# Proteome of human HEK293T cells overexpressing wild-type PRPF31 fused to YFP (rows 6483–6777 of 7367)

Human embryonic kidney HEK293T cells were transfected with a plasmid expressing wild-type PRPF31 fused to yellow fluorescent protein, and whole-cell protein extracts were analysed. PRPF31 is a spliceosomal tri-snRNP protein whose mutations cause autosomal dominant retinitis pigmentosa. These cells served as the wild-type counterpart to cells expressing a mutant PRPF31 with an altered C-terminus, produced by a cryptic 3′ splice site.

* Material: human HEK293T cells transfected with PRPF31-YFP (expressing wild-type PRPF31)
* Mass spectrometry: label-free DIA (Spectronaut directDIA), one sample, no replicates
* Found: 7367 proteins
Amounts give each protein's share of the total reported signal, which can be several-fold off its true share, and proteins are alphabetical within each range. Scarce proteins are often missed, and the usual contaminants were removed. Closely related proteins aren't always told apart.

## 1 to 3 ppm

| symbol | accession | protein name |
| --- | --- | --- |
| ABCC10 | Q5T3U5 | ATP-binding cassette sub-family C member 10 |
| ADAMTS1 | Q9UHI8 | A disintegrin and metalloproteinase with thrombospondin motifs 1 |
| ADCY3 | O60266 | Adenylate cyclase type 3 |
| ADGRL1 | O94910 | Adhesion G protein-coupled receptor L1 |
| AEBP2 | Q6ZN18 | Zinc finger protein AEBP2 |
| AIFM2 | Q9BRQ8 | Ferroptosis suppressor protein 1 |
| AKAP11 | Q9UKA4 | A-kinase anchor protein 11 |
| AMN1 | Q8IY45 | Protein AMN1 homolog |
| ANKRD11 | Q6UB99 | Ankyrin repeat domain-containing protein 11 |
| ANKRD13A | Q8IZ07 | Ankyrin repeat domain-containing protein 13A |
| AP3B2 | Q13367 | AP-3 complex subunit beta-2 |
| ARFGEF3 | Q5TH69 | Brefeldin A-inhibited guanine nucleotide-exchange protein 3 |
| ARHGAP29 | Q52LW3 | Rho GTPase-activating protein 29 |
| ASL | P04424 | Argininosuccinate lyase |
| ATG14 | Q6ZNE5 | Beclin 1-associated autophagy-related key regulator |
| ATP5IF1 | Q9UII2 | ATPase inhibitor, mitochondrial |
| BCL2L12 | Q9HB09 | Bcl-2-like protein 12 |
| BCL9 | O00512 | B-cell CLL/lymphoma 9 protein |
| BICD1 | Q96G01 | Protein bicaudal D homolog 1 |
| BLZF1 | Q9H2G9 | Golgin-45 |
| BNIP3L | O60238 | BCL2/adenovirus E1B 19 kDa protein-interacting protein 3-like |
| BRCA1 | P38398 | Breast cancer type 1 susceptibility protein |
| C1orf159 | Q96HA4 | Uncharacterized protein C1orf159 |
| CABIN1 | Q9Y6J0 | Calcineurin-binding protein cabin-1 |
| CAMKV | Q8NCB2 | CaM kinase-like vesicle-associated protein |
| CCDC14 | Q49A88 | Coiled-coil domain-containing protein 14 |
| CCDC174 | Q6PII3 | Coiled-coil domain-containing protein 174 |
| CCDC77 | Q9BR77 | Coiled-coil domain-containing protein 77 |
| CCP110 | O43303 | Centriolar coiled-coil protein of 110 kDa |
| CDAN1 | Q8IWY9 | Codanin-1 |
| CDC37L1 | Q7L3B6 | Hsp90 co-chaperone Cdc37-like 1 |
| CDC42EP4 | Q9H3Q1 | Cdc42 effector protein 4 |
| CDO1 | Q16878 | Cysteine dioxygenase type 1 |
| CENPI | Q92674 | Centromere protein I |
| CENPQ | Q7L2Z9 | Centromere protein Q |
| CEP44 | Q9C0F1 | Centrosomal protein of 44 kDa |
| CGREF1 | Q99674 | Cell growth regulator with EF hand domain protein 1 |
| CHCHD7 | Q9BUK0 | Coiled-coil-helix-coiled-coil-helix domain-containing protein 7 |
| CHD6 | Q8TD26 | Chromodomain-helicase-DNA-binding protein 6 |
| CIBAR1 | A1XBS5 | CBY1-interacting BAR domain-containing protein 1 |
| CINP | Q9BW66 | Cyclin-dependent kinase 2-interacting protein |
| CLK2 | P49760 | Dual specificity protein kinase CLK2 |
| CLMN | Q96JQ2 | Calmin |
| CLYBL | Q8N0X4 | Citramalyl-CoA lyase, mitochondrial |
| CNNM2 | Q9H8M5 | Metal transporter CNNM2 |
| COBLL1 | Q53SF7 | Cordon-bleu protein-like 1 |
| COL6A1 | P12109 | Collagen alpha-1(VI) chain |
| CPE | P16870 | Carboxypeptidase E |
| CSGALNACT2 | Q8N6G5 | Chondroitin sulfate N-acetylgalactosaminyltransferase 2 |
| CSPP1 | Q1MSJ5 | Centrosome and spindle pole-associated protein 1 |
| CTTNBP2 | Q8WZ74 | Cortactin-binding protein 2 |
| CYBC1 | Q9BQA9 | Cytochrome b-245 chaperone 1 |
| CYLD | Q9NQC7 | Ubiquitin carboxyl-terminal hydrolase CYLD |
| CYP2J2 | P51589 | Cytochrome P450 2J2 |
| DAB2IP | Q5VWQ8 | Disabled homolog 2-interacting protein |
| DAPK1 | P53355 | Death-associated protein kinase 1 |
| DDHD2 | O94830 | Triacylglycerol hydrolase DDHD2 |
| DENND6A | Q8IWF6 | Protein DENND6A |
| DGKZ | Q13574 | Diacylglycerol kinase zeta |
| DMXL2 | Q8TDJ6 | DmX-like protein 2 |
| DNTTIP1 | Q9H147 | Deoxynucleotidyltransferase terminal-interacting protein 1 |
| DOCK6 | Q96HP0 | Dedicator of cytokinesis protein 6 |
| DOCK9 | Q9BZ29 | Dedicator of cytokinesis protein 9 |
| DPH7 | Q9BTV6 | Diphthine methyltransferase |
| DSC2 | Q02487 | Desmocollin-2 |
| DUSP9 | Q99956 | Dual specificity protein phosphatase 9 |
| E2F4 | Q16254 | Transcription factor E2F4 |
| E2F6 | O75461 | Transcription factor E2F6 |
| EEF1AKMT2 | Q5JPI9 | EEF1A lysine methyltransferase 2 |
| EFR3A | Q14156 | Protein EFR3 homolog A |
| EFR3B | Q9Y2G0 | Protein EFR3 homolog B |
| EGFL7 | Q9UHF1 | Epidermal growth factor-like protein 7 |
| ELP5 | Q8TE02 | Elongator complex protein 5 |
| EME1 | Q96AY2 | Structure-specific endonuclease subunit EME1 |
| EML3 | Q32P44 | Echinoderm microtubule-associated protein-like 3 |
| ENGASE | Q8NFI3 | Cytosolic endo-beta-N-acetylglucosaminidase |
| EPHB2 | P29323 | Ephrin type-B receptor 2 |
| ERAP2 | Q6P179 | Endoplasmic reticulum aminopeptidase 2 |
| ERCC8 | Q13216 | DNA excision repair protein ERCC-8 |
| EXTL2 | Q9UBQ6 | Exostosin-like 2 |
| FAM193A | P78312 | Protein FAM193A |
| FAM200C | Q8IZ13 | Protein FAM200C |
| FBN2 | P35556 | Fibrillin-2 |
| FBRSL1 | Q9HCM7 | Fibrosin-1-like protein |
| FBXO5 | Q9UKT4 | F-box only protein 5 |
| FBXW4 | P57775 | F-box/WD repeat-containing protein 4 |
| FGD6 | Q6ZV73 | FYVE, RhoGEF and PH domain-containing protein 6 |
| FIZ1 | Q96SL8 | Flt3-interacting zinc finger protein 1 |
| FLCN | Q8NFG4 | Folliculin |
| FMNL3 | Q8IVF7 | Formin-like protein 3 |
| FN1 | P02751 | Fibronectin |
| FOXP4 | Q8IVH2 | Forkhead box protein P4 |
| GALNS | P34059 | N-acetylgalactosamine-6-sulfatase |
| GALNT14 | Q96FL9 | Polypeptide N-acetylgalactosaminyltransferase 14 |
| GGNBP2 | Q9H3C7 | Gametogenetin-binding protein 2 |
| GNA12 | Q03113 | Guanine nucleotide-binding protein subunit alpha-12 |
| GORAB | Q5T7V8 | RAB6-interacting golgin |
| GTF2H3 | Q13889 | General transcription factor IIH subunit 3 |
| HIGD1A | Q9Y241 | HIG1 domain family member 1A, mitochondrial |
| HIGD2A | Q9BW72 | HIG1 domain family member 2A, mitochondrial |
| HMG20B | Q9P0W2 | SWI/SNF-related matrix-associated actin-dependent regulator of chromatin subfamily E member 1-related |
| HOMEZ | Q8IX15 | Homeobox and leucine zipper protein Homez |
| HPS5 | Q9UPZ3 | BLOC-2 complex member HPS5 |
| HRAS | P01112 | GTPase HRas |
| HS6ST2 | Q96MM7 | Heparan-sulfate 6-O-sulfotransferase 2 |
| HSPBAP1 | Q96EW2 | HSPB1-associated protein 1 |
| HYCC2 | Q8IXS8 | Hyccin 2 |
| IGFBP2 | P18065 | Insulin-like growth factor-binding protein 2 |
| IKZF3 | Q9UKT9 | Zinc finger protein Aiolos |
| ING3 | Q9NXR8 | Inhibitor of growth protein 3 |
| INTS15 | Q96N11 | Integrator complex subunit 15 |
| ITGA3 | P26006 | Integrin alpha-3 |
| ITGB4 | P16144 | Integrin beta-4 |
| ITPKA | P23677 | Inositol-trisphosphate 3-kinase A |
| KAZN | Q674X7 | Kazrin |
| KIF5A | Q12840 | Kinesin heavy chain isoform 5A |
| KLHDC10 | Q6PID8 | Kelch domain-containing protein 10 |
| KLHDC2 | Q9Y2U9 | Kelch domain-containing protein 2 |
| KLHL9 | Q9P2J3 | Kelch-like protein 9 |
| KPTN | Q9Y664 | KICSTOR complex protein kaptin |
| KRT7 | P08729 | Keratin, type II cytoskeletal 7 |
| L3HYPDH | Q96EM0 | Trans-3-hydroxy-L-proline dehydratase |
| LDLR | P01130 | Low-density lipoprotein receptor |
| LIN28A | Q9H9Z2 | Protein lin-28 homolog A |
| LIN54 | Q6MZP7 | Protein lin-54 homolog |
| LMTK2 | Q8IWU2 | Serine/threonine-protein kinase LMTK2 |
| LRP6 | O75581 | Low-density lipoprotein receptor-related protein 6 |
| MAGED1 | Q9Y5V3 | Melanoma-associated antigen D1 |
| MAP3K3 | Q99759 | Mitogen-activated protein kinase kinase kinase 3 |
| MAP9 | Q49MG5 | Microtubule-associated protein 9 |
| MCM8 | Q9UJA3 | DNA helicase MCM8 |
| MCRIP2 | Q9BUT9 | MAPK regulated corepressor interacting protein 2 |
| MED28 | Q9H204 | Mediator of RNA polymerase II transcription subunit 28 |
| MED31 | Q9Y3C7 | Mediator of RNA polymerase II transcription subunit 31 |
| MED7 | O43513 | Mediator of RNA polymerase II transcription subunit 7 |
| MEF2D | Q14814 | Myocyte-specific enhancer factor 2D |
| MGA | Q8IWI9 | MAX gene-associated protein |
| MIS12 | Q9H081 | Protein MIS12 homolog |
| MIS18BP1 | Q6P0N0 | Mis18-binding protein 1 |
| MLLT10 | P55197 | Protein AF-10 |
| MLLT6 | P55198 | Protein AF-17 |
| MOSPD1 | Q9UJG1 | Motile sperm domain-containing protein 1 |
| MSL3 | Q8N5Y2 | MSL complex subunit 3 |
| MTCL2 | O94964 | Microtubule cross-linking factor 2 |
| MTMR10 | Q9NXD2 | Myotubularin-related protein 10 |
| MYSM1 | Q5VVJ2 | Deubiquitinase MYSM1 |
| NCKAP5L | Q9HCH0 | Nck-associated protein 5-like |
| NCOA2 | Q15596 | Nuclear receptor coactivator 2 |
| NDFIP1 | Q9BT67 | NEDD4 family-interacting protein 1 |
| NDOR1 | Q9UHB4 | NADPH-dependent diflavin oxidoreductase 1 |
| NDUFAF5 | Q5TEU4 | Arginine-hydroxylase NDUFAF5, mitochondrial |
| NHSL3 | Q9P206 | NHS-like protein 3 |
| NID1 | P14543 | Nidogen-1 |
| NIN | Q8N4C6 | Ninein |
| NKAPD1 | Q6ZUT1 | Uncharacterized protein NKAPD1 |
| NR2C1 | P13056 | Nuclear receptor subfamily 2 group C member 1 |
| NTAN1 | Q96AB6 | Protein N-terminal asparagine amidohydrolase |
| OBI1 | Q5W0B1 | ORC ubiquitin ligase 1 |
| PATZ1 | Q9HBE1 | POZ-, AT hook-, and zinc finger-containing protein 1 |
| PEX26 | Q7Z412 | Peroxisome assembly protein 26 |
| PHACTR2 | O75167 | Phosphatase and actin regulator 2 |
| PHF12 | Q96QT6 | PHD finger protein 12 |
| PIEZO1 | Q92508 | Piezo-type mechanosensitive ion channel component 1 |
| PIGQ | Q9BRB3 | Phosphatidylinositol N-acetylglucosaminyltransferase subunit Q |
| PIGX | Q8TBF5 | GPI alpha-1,4-mannosyltransferase I, stabilizing subunit |
| PIK3R3 | Q92569 | Phosphatidylinositol 3-kinase regulatory subunit gamma |
| PKNOX1 | P55347 | Homeobox protein PKNOX1 |
| PLA2G15 | Q8NCC3 | Lysosomal phospholipase A and acyltransferase |
| PLCB1 | Q9NQ66 | 1-phosphatidylinositol 4,5-bisphosphate phosphodiesterase beta-1 |
| PLEKHA3 | Q9HB20 | Pleckstrin homology domain-containing family A member 3 |
| PLEKHA6 | Q9Y2H5 | Pleckstrin homology domain-containing family A member 6 |
| PLEKHA7 | Q6IQ23 | Pleckstrin homology domain-containing family A member 7 |
| PLEKHG2 | Q9H7P9 | Pleckstrin homology domain-containing family G member 2 |
| PLPP1 | O14494 | Phospholipid phosphatase 1 |
| PLXNA2 | O75051 | Plexin-A2 |
| POLK | Q9UBT6 | DNA polymerase kappa |
| POLR1H | Q9P1U0 | DNA-directed RNA polymerase I subunit RPA12 |
| PPP1R3D | O95685 | Protein phosphatase 1 regulatory subunit 3D |
| PPP2R3C | Q969Q6 | Serine/threonine-protein phosphatase 2A regulatory subunit B'' subunit gamma |
| PSMC3IP | Q9P2W1 | Homologous-pairing protein 2 homolog |
| PTCD2 | Q8WV60 | Pentatricopeptide repeat-containing protein 2, mitochondrial |
| PTPN18 | Q99952 | Tyrosine-protein phosphatase non-receptor type 18 |
| PUSL1 | Q8N0Z8 | tRNA pseudouridine synthase-like 1 |
| Q6ZSR9 | Q6ZSR9 | Uncharacterized protein FLJ45252 |
| RAB11FIP2 | Q7L804 | Rab11 family-interacting protein 2 |
| RAB3A | P20336 | Ras-related protein Rab-3A |
| RAD51 | Q06609 | DNA repair protein RAD51 homolog 1 |
| RALA | P11233 | Ras-related protein Ral-A |
| RALGAPA2 | Q2PPJ7 | Ral GTPase-activating protein subunit alpha-2 |
| RASA3 | Q14644 | Ras GTPase-activating protein 3 |
| RASSF2 | P50749 | Ras association domain-containing protein 2 |
| RASSF5 | Q8WWW0 | Ras association domain-containing protein 5 |
| RCCD1 | A6NED2 | RCC1 domain-containing protein 1 |
| RERE | Q9P2R6 | Arginine-glutamic acid dipeptide repeats protein |
| RHBDD1 | Q8TEB9 | Rhomboid-related protein 4 |
| RHOA | P61586 | Transforming protein RhoA |
| RILPL1 | Q5EBL4 | RILP-like protein 1 |
| RMC1 | Q96DM3 | Regulator of MON1-CCZ1 complex |
| RNF170 | Q96K19 | E3 ubiquitin-protein ligase RNF170 |
| RNF41 | Q9H4P4 | E3 ubiquitin-protein ligase NRDP1 |
| ROBO1 | Q9Y6N7 | Roundabout homolog 1 |
| ROR1 | Q01973 | Inactive tyrosine-protein kinase transmembrane receptor ROR1 |
| RSAD1 | Q9HA92 | Radical S-adenosyl methionine domain-containing protein 1, mitochondrial |
| RTTN | Q86VV8 | Rotatin |
| RYBP | Q8N488 | RING1 and YY1-binding protein |
| SAMTOR | Q1RMZ1 | S-adenosylmethionine sensor upstream of mTORC1 |
| SASH1 | O94885 | SAM and SH3 domain-containing protein 1 |
| SCAPER | Q9BY12 | S phase cyclin A-associated protein in the endoplasmic reticulum |
| SESTD1 | Q86VW0 | SEC14 domain and spectrin repeat-containing protein 1 |
| SETD1B | Q9UPS6 | Histone-lysine N-methyltransferase SETD1B |
| SETD6 | Q8TBK2 | N-lysine methyltransferase SETD6 |
| SFMBT2 | Q5VUG0 | Scm-like with four MBT domains protein 2 |
| SFN | P31947 | 14-3-3 protein sigma |
| SFR1 | Q86XK3 | Swi5-dependent recombination DNA repair protein 1 homolog |
| SFXN3 | Q9BWM7 | Sideroflexin-3 |
| SGO1 | Q5FBB7 | Shugoshin 1 |
| SH3BP1 | Q9Y3L3 | SH3 domain-binding protein 1 |
| SH3D19 | Q5HYK7 | SH3 domain-containing protein 19 |
| SIK3 | Q9Y2K2 | Serine/threonine-protein kinase SIK3 |
| SIMC1 | Q8NDZ2 | SUMO-interacting motif-containing protein 1 |
| SIX5 | Q8N196 | Homeobox protein SIX5 |
| SLC12A4 | Q9UP95 | Solute carrier family 12 member 4 |
| SLC1A3 | P43003 | Excitatory amino acid transporter 1 |
| SLC35F6 | Q8N357 | Solute carrier family 35 member F6 |
| SLC6A9 | P48067 | Sodium- and chloride-dependent glycine transporter 1 |
| SLX4 | Q8IY92 | Structure-specific endonuclease subunit SLX4 |
| SMIM13 | P0DJ93 | Small integral membrane protein 13 |
| SMUG1 | Q53HV7 | Single-strand selective monofunctional uracil DNA glycosylase |
| SMYD4 | Q8IYR2 | Protein-lysine N-methyltransferase SMYD4 |
| SNX13 | Q9Y5W8 | Sorting nexin-13 |
| SNX19 | Q92543 | Sorting nexin-19 |
| SOWAHC | Q53LP3 | Ankyrin repeat domain-containing protein SOWAHC |
| SP4 | Q02446 | Transcription factor Sp4 |
| SPATA33 | Q96N06 | Spermatogenesis-associated protein 33 |
| SSH2 | Q76I76 | Protein phosphatase Slingshot homolog 2 |
| STK17B | O94768 | Serine/threonine-protein kinase 17B |
| SULT1A3/SULT1A4 | P0DMM9 | Sulfotransferase 1A3 |
| SUPT7L | O94864 | STAGA complex 65 subunit gamma |
| TAX1BP1 | Q86VP1 | Tax1-binding protein 1 |
| TBC1D12 | O60347 | TBC1 domain family member 12 |
| TBC1D22B | Q9NU19 | TBC1 domain family member 22B |
| TBC1D2B | Q9UPU7 | TBC1 domain family member 2B |
| TCF3 | P15923 | Transcription factor E2-alpha |
| TECPR1 | Q7Z6L1 | Tectonin beta-propeller repeat-containing protein 1 |
| TEDC1 | Q86SX3 | Tubulin epsilon and delta complex protein 1 |
| TENT2 | Q6PIY7 | Poly(A) RNA polymerase GLD2 |
| TENT4A | Q5XG87 | Terminal nucleotidyltransferase 4A |
| TGFBR1 | P36897 | TGF-beta receptor type-1 |
| TGFBRAP1 | Q8WUH2 | Transforming growth factor-beta receptor-associated protein 1 |
| TGIF1 | Q15583 | Homeobox protein TGIF1 |
| TIAM1 | Q13009 | Rho guanine nucleotide exchange factor TIAM1 |
| TIMP1 | P01033 | Metalloproteinase inhibitor 1 |
| TMEM129 | A0AVI4 | E3 ubiquitin-protein ligase TM129 |
| TMEM135 | Q86UB9 | Transmembrane protein 135 |
| TMEM183A | Q8IXX5 | Transmembrane protein 183A |
| TMEM39B | Q9GZU3 | Transmembrane protein 39B |
| TMEM62 | Q0P6H9 | Transmembrane protein 62 |
| TMEM87B | Q96K49 | Transmembrane protein 87B |
| TNKS | O95271 | Poly [ADP-ribose] polymerase tankyrase-1 |
| TNRC18 | O15417 | Trinucleotide repeat-containing gene 18 protein |
| TPRN | Q4KMQ1 | Taperin |
| TRAF3 | Q13114 | TNF receptor-associated factor 3 |
| TRAPPC2/TRAPPC2B | P0DI81 | Trafficking protein particle complex subunit 2 |
| TRMO | Q9BU70 | tRNA (adenine(37)-N6)-methyltransferase |
| TSC22D1 | Q15714 | TSC22 domain family protein 1 |
| TTC39A | Q5SRH9 | Tetratricopeptide repeat protein 39A |
| TTC7B | Q86TV6 | Tetratricopeptide repeat protein 7B |
| TXNRD3 | Q86VQ6 | Thioredoxin reductase 3 |
| USP42 | Q9H9J4 | Ubiquitin carboxyl-terminal hydrolase 42 |
| USP6NL | Q92738 | USP6 N-terminal-like protein |
| UXS1 | Q8NBZ7 | UDP-glucuronic acid decarboxylase 1 |
| WASF3 | Q9UPY6 | Actin-binding protein WASF3 |
| WDFY3 | Q8IZQ1 | WD repeat and FYVE domain-containing protein 3 |
| WDR25 | Q64LD2 | WD repeat-containing protein 25 |
| YDJC | A8MPS7 | Carbohydrate deacetylase |
| ZC2HC1A | Q96GY0 | Zinc finger C2HC domain-containing protein 1A |
| ZCRB1 | Q8TBF4 | Zinc finger CCHC-type and RNA-binding motif-containing protein 1 |
| ZDHHC20 | Q5W0Z9 | Palmitoyltransferase ZDHHC20 |
| ZEB1 | P37275 | Zinc finger E-box-binding homeobox 1 |
| ZFX | P17010 | Zinc finger X-chromosomal protein |
| ZFYVE9 | O95405 | Zinc finger FYVE domain-containing protein 9 |
| ZHX1 | Q9UKY1 | Zinc fingers and homeoboxes protein 1 |
| ZNF324 | O75467 | Zinc finger protein 324A |
| ZNF385A | Q96PM9 | Zinc finger protein 385A |
| ZNF414 | Q96IQ9 | Zinc finger protein 414 |
| ZNF507 | Q8TCN5 | Zinc finger protein 507 |
| ZNF566 | Q969W8 | Zinc finger protein 566 |
| ZNF777 | Q9ULD5 | Zinc finger protein 777 |
| ZNF791 | Q3KP31 | Zinc finger protein 791 |
| ZNF850 | A8MQ14 | Zinc finger protein 850 |
| ZNFX1 | Q9P2E3 | NFX1-type zinc finger-containing protein 1 |
| ZNHIT1 | O43257 | Zinc finger HIT domain-containing protein 1 |
| ZSCAN21 | Q9Y5A6 | Zinc finger and SCAN domain-containing protein 21 |
| ZSWIM9 | Q86XI8 | Uncharacterized protein ZSWIM9 |
| ZZZ3 | Q8IYH5 | ZZ-type zinc finger-containing protein 3 |